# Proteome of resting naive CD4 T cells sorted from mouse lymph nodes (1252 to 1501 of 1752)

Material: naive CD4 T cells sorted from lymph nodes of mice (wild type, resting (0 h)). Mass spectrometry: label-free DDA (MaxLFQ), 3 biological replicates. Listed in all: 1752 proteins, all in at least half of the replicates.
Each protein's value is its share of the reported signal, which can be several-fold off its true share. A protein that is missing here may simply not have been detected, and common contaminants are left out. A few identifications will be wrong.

{"Gene": "Aars1", "Protein": "Alanine--tRNA ligase, cytoplasmic", "Abundance (ppm)": 17}
{"Gene": "Ppa2", "Protein": "Inorganic pyrophosphatase 2, mitochondrial", "Abundance (ppm)": 17}
{"Gene": "Ipo7", "Protein": "Importin-7", "Abundance (ppm)": 17}
{"Gene": "Mcm6", "Protein": "DNA replication licensing factor MCM6", "Abundance (ppm)": 17}
{"Gene": "Naa50", "Protein": "N-alpha-acetyltransferase 50", "Abundance (ppm)": 17}
{"Gene": "Pitrm1", "Protein": "Presequence protease, mitochondrial", "Abundance (ppm)": 17}
{"Gene": "M6pr", "Protein": "Cation-dependent mannose-6-phosphate receptor", "Abundance (ppm)": 17}
{"Gene": "Septin11", "Protein": "Septin-11", "Abundance (ppm)": 17}
{"Gene": "Map4", "Protein": "Microtubule-associated protein 4", "Abundance (ppm)": 17}
{"Gene": "Wdr82", "Protein": "WD repeat-containing protein 82", "Abundance (ppm)": 17}
{"Gene": "Zbtb8os", "Protein": "Protein archease", "Abundance (ppm)": 16}
{"Gene": "Srsf11", "Protein": "Serine and arginine-rich splicing factor 11", "Abundance (ppm)": 16}
{"Gene": "Rac1/Rac3", "Protein": "Ras-related C3 botulinum toxin substrate 1", "Abundance (ppm)": 16}
{"Gene": "Nxf1", "Protein": "Nuclear RNA export factor 1", "Abundance (ppm)": 16}
{"Gene": "Ybx3", "Protein": "Y-box-binding protein 3", "Abundance (ppm)": 16}
{"Gene": "Psph", "Protein": "Phosphoserine phosphatase", "Abundance (ppm)": 16}
{"Gene": "Rad23b", "Protein": "UV excision repair protein RAD23 homolog B", "Abundance (ppm)": 16}
{"Gene": "Ppm1g", "Protein": "Protein phosphatase 1G", "Abundance (ppm)": 16}
{"Gene": "Efhd2", "Protein": "EF-hand domain-containing protein D2", "Abundance (ppm)": 16}
{"Gene": "Smndc1", "Protein": "Survival of motor neuron-related-splicing factor 30", "Abundance (ppm)": 16}
{"Gene": "Sar1a", "Protein": "Small COPII coat GTPase SAR1A", "Abundance (ppm)": 16}
{"Gene": "Cab39", "Protein": "Calcium-binding protein 39", "Abundance (ppm)": 16}
{"Gene": "Rbbp7", "Protein": "Histone-binding protein RBBP7", "Abundance (ppm)": 16}
{"Gene": "Npepl1", "Protein": "Probable aminopeptidase NPEPL1", "Abundance (ppm)": 16}
{"Gene": "Cmpk2", "Protein": "UMP-CMP kinase 2, mitochondrial", "Abundance (ppm)": 16}
{"Gene": "Glrx3", "Protein": "Glutaredoxin-3", "Abundance (ppm)": 16}
{"Gene": "Plcg1", "Protein": "1-phosphatidylinositol 4,5-bisphosphate phosphodiesterase gamma-1", "Abundance (ppm)": 16}
{"Gene": "Ifi35", "Protein": "Interferon-induced 35 kDa protein homolog", "Abundance (ppm)": 16}
{"Gene": "Jagn1", "Protein": "Protein jagunal homolog 1", "Abundance (ppm)": 16}
{"Gene": "Dync1li1", "Protein": "Cytoplasmic dynein 1 light intermediate chain 1", "Abundance (ppm)": 16}
{"Gene": "Rpa2", "Protein": "Replication protein A 32 kDa subunit", "Abundance (ppm)": 16}
{"Gene": "Pbdc1", "Protein": "Protein PBDC1", "Abundance (ppm)": 16}
{"Gene": "Dpf2", "Protein": "Zinc finger protein ubi-d4", "Abundance (ppm)": 16}
{"Gene": "Ada", "Protein": "Adenosine deaminase", "Abundance (ppm)": 16}
{"Gene": "Rps6ka1/Rps6ka2", "Protein": "Ribosomal protein S6 kinase alpha-1", "Abundance (ppm)": 15}
{"Gene": "Agfg1", "Protein": "Arf-GAP domain and FG repeat-containing protein 1", "Abundance (ppm)": 15}
{"Gene": "Nrdc", "Protein": "Nardilysin", "Abundance (ppm)": 15}
{"Gene": "Clta", "Protein": "Clathrin light chain A", "Abundance (ppm)": 15}
{"Gene": "Prp4k", "Protein": "Serine/threonine-protein kinase PRP4 homolog", "Abundance (ppm)": 15}
{"Gene": "Opa1", "Protein": "Dynamin-like GTPase OPA1, mitochondrial", "Abundance (ppm)": 15}
{"Gene": "Pum3", "Protein": "Pumilio homolog 3", "Abundance (ppm)": 15}
{"Gene": "Bles03", "Protein": "UPF0696 protein C11orf68 homolog", "Abundance (ppm)": 15}
{"Gene": "Lsm8", "Protein": "U6 snRNA-associated Sm-like protein LSm8", "Abundance (ppm)": 15}
{"Gene": "Luc7l", "Protein": "Putative RNA-binding protein Luc7-like 1", "Abundance (ppm)": 15}
{"Gene": "Tomm70", "Protein": "Mitochondrial import receptor subunit TOM70", "Abundance (ppm)": 15}
{"Gene": "Seh1l", "Protein": "Nucleoporin SEH1", "Abundance (ppm)": 15}
{"Gene": "Tbl3", "Protein": "Transducin beta-like protein 3", "Abundance (ppm)": 15}
{"Gene": "Sin3a", "Protein": "Paired amphipathic helix protein Sin3a", "Abundance (ppm)": 15}
{"Gene": "Skic8", "Protein": "Superkiller complex protein 8", "Abundance (ppm)": 15}
{"Gene": "Ppm1b", "Protein": "Protein phosphatase 1B", "Abundance (ppm)": 15}
{"Gene": "Usp39", "Protein": "Ubiquitin carboxyl-terminal hydrolase 39", "Abundance (ppm)": 15}
{"Gene": "Rpl22l1", "Protein": "Ribosomal protein eL22-like 1", "Abundance (ppm)": 15}
{"Gene": "Psmf1", "Protein": "Proteasome inhibitor PI31 subunit", "Abundance (ppm)": 15}
{"Gene": "Bcas2", "Protein": "Pre-mRNA-splicing factor SPF27", "Abundance (ppm)": 15}
{"Gene": "Uba6", "Protein": "Ubiquitin-like modifier-activating enzyme 6", "Abundance (ppm)": 15}
{"Gene": "Psmd9", "Protein": "26S proteasome non-ATPase regulatory subunit 9", "Abundance (ppm)": 15}
{"Gene": "Rasa3", "Protein": "Ras GTPase-activating protein 3", "Abundance (ppm)": 14}
{"Gene": "Mcm5", "Protein": "DNA replication licensing factor MCM5", "Abundance (ppm)": 14}
{"Gene": "Mcm7", "Protein": "DNA replication licensing factor MCM7", "Abundance (ppm)": 14}
{"Gene": "Rrp9", "Protein": "U3 small nucleolar RNA-interacting protein 2", "Abundance (ppm)": 14}
{"Gene": "Skap1", "Protein": "Src kinase-associated phosphoprotein 1", "Abundance (ppm)": 14}
{"Gene": "Map2k1", "Protein": "Dual specificity mitogen-activated protein kinase kinase 1", "Abundance (ppm)": 14}
{"Gene": "Pfdn4", "Protein": "Prefoldin subunit 4", "Abundance (ppm)": 14}
{"Gene": "Oat", "Protein": "Ornithine aminotransferase, mitochondrial", "Abundance (ppm)": 14}
{"Gene": "Rae1", "Protein": "mRNA export factor", "Abundance (ppm)": 14}
{"Gene": "Sash3", "Protein": "SAM and SH3 domain-containing protein 3", "Abundance (ppm)": 14}
{"Gene": "Rbm17", "Protein": "Splicing factor 45", "Abundance (ppm)": 14}
{"Gene": "Sp1", "Protein": "Transcription factor Sp1", "Abundance (ppm)": 14}
{"Gene": "QNG1", "Protein": "Queuosine 5'-phosphate N-glycosylase/hydrolase", "Abundance (ppm)": 14}
{"Gene": "Smarcb1", "Protein": "SWI/SNF-related matrix-associated actin-dependent regulator of chromatin subfamily B member 1", "Abundance (ppm)": 14}
{"Gene": "Ppp1r11", "Protein": "E3 ubiquitin-protein ligase PPP1R11", "Abundance (ppm)": 14}
{"Gene": "Stoml2", "Protein": "Stomatin-like protein 2, mitochondrial", "Abundance (ppm)": 14}
{"Gene": "Gps1", "Protein": "COP9 signalosome complex subunit 1", "Abundance (ppm)": 14}
{"Gene": "Stx5", "Protein": "Syntaxin-5", "Abundance (ppm)": 14}
{"Gene": "Nit2", "Protein": "Omega-amidase NIT2", "Abundance (ppm)": 14}
{"Gene": "Cpsf2", "Protein": "Cleavage and polyadenylation specificity factor subunit 2", "Abundance (ppm)": 14}
{"Gene": "Sympk", "Protein": "Symplekin", "Abundance (ppm)": 14}
{"Gene": "Ndrg3", "Protein": "Protein NDRG3", "Abundance (ppm)": 14}
{"Gene": "Nat10", "Protein": "RNA cytidine acetyltransferase", "Abundance (ppm)": 14}
{"Gene": "Papolg", "Protein": "Poly(A) polymerase gamma", "Abundance (ppm)": 14}
{"Gene": "Pgp", "Protein": "Glycerol-3-phosphate phosphatase", "Abundance (ppm)": 14}
{"Gene": "Ubqln2", "Protein": "Ubiquilin-2", "Abundance (ppm)": 14}
{"Gene": "Sec24c", "Protein": "SEC24 homolog C, COPII coat complex component", "Abundance (ppm)": 14}
{"Gene": "Ahcyl2/Ahcyl1", "Protein": "Putative adenosylhomocysteinase 3", "Abundance (ppm)": 13}
{"Gene": "Ikzf3", "Protein": "Zinc finger protein Aiolos", "Abundance (ppm)": 13}
{"Gene": "Dnajc13", "Protein": "DnaJ heat shock protein family (Hsp40) member C13", "Abundance (ppm)": 13}
{"Gene": "U2surp", "Protein": "U2 snRNP-associated SURP motif-containing protein", "Abundance (ppm)": 13}
{"Gene": "Nifk", "Protein": "MKI67 FHA domain-interacting nucleolar phosphoprotein", "Abundance (ppm)": 13}
{"Gene": "Ppp1r8", "Protein": "Nuclear inhibitor of protein phosphatase 1", "Abundance (ppm)": 13}
{"Gene": "Aak1", "Protein": "AP2-associated protein kinase 1", "Abundance (ppm)": 13}
{"Gene": "Cirbp", "Protein": "Cold-inducible RNA-binding protein", "Abundance (ppm)": 13}
{"Gene": "Mrto4", "Protein": "mRNA turnover protein 4 homolog", "Abundance (ppm)": 13}
{"Gene": "Iws1", "Protein": "Protein IWS1 homolog", "Abundance (ppm)": 13}
{"Gene": "Nup54", "Protein": "Nuclear pore complex protein Nup54", "Abundance (ppm)": 13}
{"Gene": "Atp6v1g1", "Protein": "V-type proton ATPase subunit G 1", "Abundance (ppm)": 13}
{"Gene": "Arhgap15", "Protein": "Rho GTPase-activating protein 15", "Abundance (ppm)": 13}
{"Gene": "Hsdl1", "Protein": "Inactive hydroxysteroid dehydrogenase-like protein 1", "Abundance (ppm)": 13}
{"Gene": "Ppp6r1", "Protein": "Serine/threonine-protein phosphatase 6 regulatory subunit 1", "Abundance (ppm)": 13}
{"Gene": "Plrg1", "Protein": "Pleiotropic regulator 1", "Abundance (ppm)": 13}
{"Gene": "Riox2", "Protein": "Ribosomal oxygenase 2", "Abundance (ppm)": 13}
{"Gene": "Txndc17", "Protein": "Thioredoxin domain-containing protein 17", "Abundance (ppm)": 13}
{"Gene": "Ly9", "Protein": "T-lymphocyte surface antigen Ly-9", "Abundance (ppm)": 13}
{"Gene": "Nmt1", "Protein": "Glycylpeptide N-tetradecanoyltransferase 1", "Abundance (ppm)": 13}
{"Gene": "Slc44a2", "Protein": "Choline transporter-like protein 2", "Abundance (ppm)": 13}
{"Gene": "Dennd2d", "Protein": "DENN domain-containing protein 2D", "Abundance (ppm)": 13}
{"Gene": "Exosc8", "Protein": "Exosome complex component RRP43", "Abundance (ppm)": 13}
{"Gene": "Fam98b", "Protein": "Protein FAM98B", "Abundance (ppm)": 12}
{"Gene": "Exosc2", "Protein": "Exosome complex component RRP4", "Abundance (ppm)": 12}
{"Gene": "Gfus", "Protein": "GDP-L-fucose synthase", "Abundance (ppm)": 12}
{"Gene": "Ap1g1", "Protein": "AP-1 complex subunit gamma-1", "Abundance (ppm)": 12}
{"Gene": "Nup133", "Protein": "Nuclear pore complex protein Nup133", "Abundance (ppm)": 12}
{"Gene": "Pfdn2", "Protein": "Prefoldin subunit 2", "Abundance (ppm)": 12}
{"Gene": "Aimp2", "Protein": "Aminoacyl tRNA synthase complex-interacting multifunctional protein 2", "Abundance (ppm)": 12}
{"Gene": "Msra", "Protein": "Mitochondrial peptide methionine sulfoxide reductase", "Abundance (ppm)": 12}
{"Gene": "Wdr46", "Protein": "WD repeat-containing protein 46", "Abundance (ppm)": 12}
{"Gene": "Psmg2", "Protein": "Proteasome assembly chaperone 2", "Abundance (ppm)": 12}
{"Gene": "Sema4d", "Protein": "Semaphorin-4D", "Abundance (ppm)": 12}
{"Gene": "Ubxn1", "Protein": "UBX domain-containing protein 1", "Abundance (ppm)": 12}
{"Gene": "Pak1ip1", "Protein": "p21-activated protein kinase-interacting protein 1", "Abundance (ppm)": 12}
{"Gene": "Ptpn2", "Protein": "Tyrosine-protein phosphatase non-receptor type 2", "Abundance (ppm)": 12}
{"Gene": "Anxa4", "Protein": "Annexin A4", "Abundance (ppm)": 12}
{"Gene": "Q6PIU9", "Protein": "Uncharacterized protein FLJ45252 homolog", "Abundance (ppm)": 12}
{"Gene": "Msh6", "Protein": "DNA mismatch repair protein Msh6", "Abundance (ppm)": 12}
{"Gene": "Krr1", "Protein": "KRR1 small subunit processome component homolog", "Abundance (ppm)": 12}
{"Gene": "Bphl", "Protein": "Serine hydrolase BPHL", "Abundance (ppm)": 12}
{"Gene": "Nol6", "Protein": "Nucleolar protein 6", "Abundance (ppm)": 12}
{"Gene": "Nae1", "Protein": "NEDD8-activating enzyme E1 regulatory subunit", "Abundance (ppm)": 12}
{"Gene": "Polr2c", "Protein": "DNA-directed RNA polymerase II subunit RPB3", "Abundance (ppm)": 12}
{"Gene": "Fdps", "Protein": "Farnesyl pyrophosphate synthase", "Abundance (ppm)": 12}
{"Gene": "Rbm28", "Protein": "RNA-binding protein 28", "Abundance (ppm)": 12}
{"Gene": "Clint1", "Protein": "Clathrin interactor 1", "Abundance (ppm)": 12}
{"Gene": "Arih1", "Protein": "E3 ubiquitin-protein ligase ARIH1", "Abundance (ppm)": 12}
{"Gene": "Ist1", "Protein": "IST1 homolog", "Abundance (ppm)": 12}
{"Gene": "Gna13", "Protein": "Guanine nucleotide-binding protein subunit alpha-13", "Abundance (ppm)": 12}
{"Gene": "Pepd", "Protein": "Xaa-Pro dipeptidase", "Abundance (ppm)": 12}
{"Gene": "Cyb5a", "Protein": "Cytochrome b5", "Abundance (ppm)": 12}
{"Gene": "Hexb", "Protein": "Beta-hexosaminidase subunit beta", "Abundance (ppm)": 12}
{"Gene": "Cdv3", "Protein": "Protein CDV3", "Abundance (ppm)": 12}
{"Gene": "Acsf2", "Protein": "Medium-chain acyl-CoA ligase ACSF2, mitochondrial", "Abundance (ppm)": 12}
{"Gene": "Cetn2", "Protein": "Centrin-2", "Abundance (ppm)": 12}
{"Gene": "Cstf3", "Protein": "Cleavage stimulation factor subunit 3", "Abundance (ppm)": 12}
{"Gene": "Wipf1", "Protein": "WAS/WASL-interacting protein family member 1", "Abundance (ppm)": 11}
{"Gene": "S100a4", "Protein": "Protein S100-A4", "Abundance (ppm)": 11}
{"Gene": "Kpna3", "Protein": "Importin subunit alpha-4", "Abundance (ppm)": 11}
{"Gene": "Cc2d1b", "Protein": "Coiled-coil and C2 domain-containing protein 1B", "Abundance (ppm)": 11}
{"Gene": "Rexo2", "Protein": "Oligoribonuclease, mitochondrial", "Abundance (ppm)": 11}
{"Gene": "Larp1", "Protein": "La-related protein 1", "Abundance (ppm)": 11}
{"Gene": "Shmt1", "Protein": "Serine hydroxymethyltransferase, cytosolic", "Abundance (ppm)": 11}
{"Gene": "Timm44", "Protein": "Mitochondrial import inner membrane translocase subunit TIM44", "Abundance (ppm)": 11}
{"Gene": "Uso1", "Protein": "General vesicular transport factor p115", "Abundance (ppm)": 11}
{"Gene": "Iars2", "Protein": "Isoleucine--tRNA ligase, mitochondrial", "Abundance (ppm)": 11}
{"Gene": "Arid1a", "Protein": "AT-rich interactive domain-containing protein 1A", "Abundance (ppm)": 11}
{"Gene": "Abcf2", "Protein": "ATP-binding cassette sub-family F member 2", "Abundance (ppm)": 11}
{"Gene": "Bcl11b", "Protein": "B-cell lymphoma/leukemia 11B", "Abundance (ppm)": 11}
{"Gene": "Ipcef1", "Protein": "Interactor protein for cytohesin exchange factors 1", "Abundance (ppm)": 11}
{"Gene": "Cyria", "Protein": "CYFIP-related Rac1 interactor A", "Abundance (ppm)": 11}
{"Gene": "Adrm1", "Protein": "Proteasomal ubiquitin receptor ADRM1", "Abundance (ppm)": 11}
{"Gene": "Nudt16", "Protein": "U8 snoRNA-decapping enzyme", "Abundance (ppm)": 11}
{"Gene": "Cpsf1", "Protein": "Cleavage and polyadenylation specificity factor subunit 1", "Abundance (ppm)": 11}
{"Gene": "Denr", "Protein": "Density-regulated protein", "Abundance (ppm)": 11}
{"Gene": "Pcmt1", "Protein": "Protein-L-isoaspartate(D-aspartate) O-methyltransferase", "Abundance (ppm)": 11}
{"Gene": "Adprh", "Protein": "ADP-ribosylhydrolase ARH1", "Abundance (ppm)": 11}
{"Gene": "Abcb7", "Protein": "Iron-sulfur clusters transporter ABCB7, mitochondrial", "Abundance (ppm)": 11}
{"Gene": "Ap2m1", "Protein": "AP-2 complex subunit mu", "Abundance (ppm)": 11}
{"Gene": "Acot7", "Protein": "Cytosolic acyl coenzyme A thioester hydrolase", "Abundance (ppm)": 11}
{"Gene": "Atad3a", "Protein": "ATPase family AAA domain-containing protein 3A", "Abundance (ppm)": 11}
{"Gene": "Diablo", "Protein": "Diablo IAP-binding mitochondrial protein", "Abundance (ppm)": 11}
{"Gene": "Atp6v1b2", "Protein": "V-type proton ATPase subunit B, brain isoform", "Abundance (ppm)": 10}
{"Gene": "Akap8", "Protein": "A-kinase anchor protein 8", "Abundance (ppm)": 10}
{"Gene": "Pck2", "Protein": "Phosphoenolpyruvate carboxykinase [GTP], mitochondrial", "Abundance (ppm)": 10}
{"Gene": "Ppat", "Protein": "Amidophosphoribosyltransferase", "Abundance (ppm)": 10}
{"Gene": "Mta1", "Protein": "Metastasis-associated protein MTA1", "Abundance (ppm)": 10}
{"Gene": "Uchl5", "Protein": "Ubiquitin carboxyl-terminal hydrolase isozyme L5", "Abundance (ppm)": 10}
{"Gene": "Gtf2b", "Protein": "Transcription initiation factor IIB", "Abundance (ppm)": 10}
{"Gene": "Dnm1l", "Protein": "Dynamin-1-like protein", "Abundance (ppm)": 10}
{"Gene": "Rtn4", "Protein": "Reticulon-4", "Abundance (ppm)": 10}
{"Gene": "Nup107", "Protein": "Nuclear pore complex protein Nup107", "Abundance (ppm)": 10}
{"Gene": "Diaph1", "Protein": "Protein diaphanous homolog 1", "Abundance (ppm)": 10}
{"Gene": "Foxp1", "Protein": "Forkhead box protein P1", "Abundance (ppm)": 10}
{"Gene": "Supt6h", "Protein": "Transcription elongation factor SPT6", "Abundance (ppm)": 10}
{"Gene": "Gtf2i", "Protein": "General transcription factor II-I", "Abundance (ppm)": 10}
{"Gene": "Mdp1", "Protein": "Magnesium-dependent phosphatase 1", "Abundance (ppm)": 10}
{"Gene": "Cfap20", "Protein": "Cilia- and flagella-associated protein 20", "Abundance (ppm)": 10}
{"Gene": "Ripk3", "Protein": "Receptor-interacting serine/threonine-protein kinase 3", "Abundance (ppm)": 10}
{"Gene": "Qars1", "Protein": "Glutamine--tRNA ligase", "Abundance (ppm)": 10}
{"Gene": "Cmtr1", "Protein": "Cap-specific mRNA (nucleoside-2'-O-)-methyltransferase 1", "Abundance (ppm)": 9.9}
{"Gene": "Txnrd1", "Protein": "Thioredoxin reductase 1, cytoplasmic", "Abundance (ppm)": 9.9}
{"Gene": "Ndufa12", "Protein": "NADH dehydrogenase [ubiquinone] 1 alpha subcomplex subunit 12", "Abundance (ppm)": 9.9}
{"Gene": "Acyp1", "Protein": "Acylphosphatase-1", "Abundance (ppm)": 9.8}
{"Gene": "Trip12", "Protein": "E3 ubiquitin-protein ligase TRIP12", "Abundance (ppm)": 9.8}
{"Gene": "Tbc1d10c", "Protein": "Carabin", "Abundance (ppm)": 9.7}
{"Gene": "Cnpy2", "Protein": "Protein canopy homolog 2", "Abundance (ppm)": 9.7}
{"Gene": "Runx1", "Protein": "Runt-related transcription factor 1", "Abundance (ppm)": 9.7}
{"Gene": "Atad1", "Protein": "Outer mitochondrial transmembrane helix translocase", "Abundance (ppm)": 9.6}
{"Gene": "Pdlim2", "Protein": "PDZ and LIM domain protein 2", "Abundance (ppm)": 9.6}
{"Gene": "Ndufb9", "Protein": "NADH dehydrogenase [ubiquinone] 1 beta subcomplex subunit 9", "Abundance (ppm)": 9.6}
{"Gene": "Ahctf1", "Protein": "Protein ELYS", "Abundance (ppm)": 9.6}
{"Gene": "Cfdp1", "Protein": "Craniofacial development protein 1", "Abundance (ppm)": 9.5}
{"Gene": "Fkbp8", "Protein": "Peptidyl-prolyl cis-trans isomerase FKBP8", "Abundance (ppm)": 9.5}
{"Gene": "Akap8l", "Protein": "A-kinase anchor protein 8-like", "Abundance (ppm)": 9.5}
{"Gene": "Ogfr", "Protein": "Opioid growth factor receptor", "Abundance (ppm)": 9.5}
{"Gene": "Mrpl12", "Protein": "Large ribosomal subunit protein bL12m", "Abundance (ppm)": 9.5}
{"Gene": "Metap2", "Protein": "Methionine aminopeptidase 2", "Abundance (ppm)": 9.5}
{"Gene": "Cwc15", "Protein": "Spliceosome-associated protein CWC15 homolog", "Abundance (ppm)": 9.4}
{"Gene": "Eed", "Protein": "Polycomb protein EED", "Abundance (ppm)": 9.4}
{"Gene": "Psat1", "Protein": "Phosphoserine aminotransferase", "Abundance (ppm)": 9.4}
{"Gene": "Tecpr1", "Protein": "Tectonin beta-propeller repeat-containing protein 1", "Abundance (ppm)": 9.4}
{"Gene": "Lzic", "Protein": "Protein LZIC", "Abundance (ppm)": 9.3}
{"Gene": "Ppp2r1b", "Protein": "Serine/threonine-protein phosphatase 2A 65 kDa regulatory subunit A beta isoform", "Abundance (ppm)": 9.3}
{"Gene": "Crnkl1", "Protein": "Crooked neck-like protein 1", "Abundance (ppm)": 9.3}
{"Gene": "Larp7", "Protein": "La-related protein 7", "Abundance (ppm)": 9.2}
{"Gene": "Utp18", "Protein": "U3 small nucleolar RNA-associated protein 18 homolog", "Abundance (ppm)": 9.2}
{"Gene": "Taf15", "Protein": "TAF15 RNA polymerase II, TATA box binding protein (TBP)-associated factor", "Abundance (ppm)": 9.2}
{"Gene": "Gnpnat1", "Protein": "Glucosamine 6-phosphate N-acetyltransferase", "Abundance (ppm)": 9.2}
{"Gene": "Lman2", "Protein": "Vesicular integral-membrane protein VIP36", "Abundance (ppm)": 9.1}
{"Gene": "Heatr1", "Protein": "HEAT repeat-containing protein 1", "Abundance (ppm)": 8.9}
{"Gene": "Vat1", "Protein": "Synaptic vesicle membrane protein VAT-1 homolog", "Abundance (ppm)": 8.9}
{"Gene": "Rbm10", "Protein": "RNA-binding protein 10", "Abundance (ppm)": 8.8}
{"Gene": "Dffb", "Protein": "DNA fragmentation factor subunit beta", "Abundance (ppm)": 8.8}
{"Gene": "Yy1", "Protein": "Transcriptional repressor protein YY1", "Abundance (ppm)": 8.7}
{"Gene": "Edc4", "Protein": "Enhancer of mRNA-decapping protein 4", "Abundance (ppm)": 8.7}
{"Gene": "Rtf1", "Protein": "RNA polymerase-associated protein RTF1 homolog", "Abundance (ppm)": 8.6}
{"Gene": "Slc3a2", "Protein": "Amino acid transporter heavy chain SLC3A2", "Abundance (ppm)": 8.6}
{"Gene": "Ptk2b", "Protein": "Protein-tyrosine kinase 2-beta", "Abundance (ppm)": 8.5}
{"Gene": "Lipa", "Protein": "Lysosomal acid lipase/cholesteryl ester hydrolase", "Abundance (ppm)": 8.5}
{"Gene": "Ugp2", "Protein": "UTP--glucose-1-phosphate uridylyltransferase", "Abundance (ppm)": 8.5}
{"Gene": "Exosc3", "Protein": "Exosome complex component RRP40", "Abundance (ppm)": 8.5}
{"Gene": "Papola/Papolb", "Protein": "Poly(A) polymerase alpha", "Abundance (ppm)": 8.5}
{"Gene": "Ndufv2", "Protein": "NADH dehydrogenase [ubiquinone] flavoprotein 2, mitochondrial", "Abundance (ppm)": 8.4}
{"Gene": "Mrpl4", "Protein": "Large ribosomal subunit protein uL4m", "Abundance (ppm)": 8.4}
{"Gene": "Rap2b", "Protein": "Ras-related protein Rap-2b", "Abundance (ppm)": 8.4}
{"Gene": "Atg3", "Protein": "Ubiquitin-like-conjugating enzyme ATG3", "Abundance (ppm)": 8.3}
{"Gene": "Foxo1", "Protein": "Forkhead box protein O1", "Abundance (ppm)": 8.3}
{"Gene": "Ipo9", "Protein": "Importin-9", "Abundance (ppm)": 8.3}
{"Gene": "Cbl", "Protein": "E3 ubiquitin-protein ligase CBL", "Abundance (ppm)": 8.3}
{"Gene": "Morf4l1", "Protein": "Mortality factor 4-like protein 1", "Abundance (ppm)": 8.2}
{"Gene": "Isoc2a", "Protein": "Isochorismatase domain-containing protein 2A", "Abundance (ppm)": 8.2}
{"Gene": "Prkaa1/Prkaa2", "Protein": "5'-AMP-activated protein kinase catalytic subunit alpha-1", "Abundance (ppm)": 8.2}
{"Gene": "Uqcrh", "Protein": "Cytochrome b-c1 complex subunit 6, mitochondrial", "Abundance (ppm)": 8.1}
{"Gene": "Dnajc2", "Protein": "DnaJ homolog subfamily C member 2", "Abundance (ppm)": 8.1}
{"Gene": "Msi2", "Protein": "RNA-binding protein Musashi homolog 2", "Abundance (ppm)": 8}
{"Gene": "Sirt7", "Protein": "NAD-dependent protein deacetylase sirtuin-7", "Abundance (ppm)": 8}
{"Gene": "Brix1", "Protein": "Ribosome biogenesis protein BRX1 homolog", "Abundance (ppm)": 8}
{"Gene": "Hexim1", "Protein": "Protein HEXIM1", "Abundance (ppm)": 8}
{"Gene": "Gimap3/Gimap5", "Protein": "GTPase IMAP family member 3", "Abundance (ppm)": 7.9}
{"Gene": "Rnf20", "Protein": "E3 ubiquitin-protein ligase BRE1A", "Abundance (ppm)": 7.9}
{"Gene": "Gbp7", "Protein": "Guanylate-binding protein 7", "Abundance (ppm)": 7.9}
{"Gene": "Ash2l", "Protein": "Set1/Ash2 histone methyltransferase complex subunit ASH2", "Abundance (ppm)": 7.9}
{"Gene": "Mapk14", "Protein": "Mitogen-activated protein kinase 14", "Abundance (ppm)": 7.8}
{"Gene": "Ndufa13", "Protein": "NADH dehydrogenase [ubiquinone] 1 alpha subcomplex subunit 13", "Abundance (ppm)": 7.8}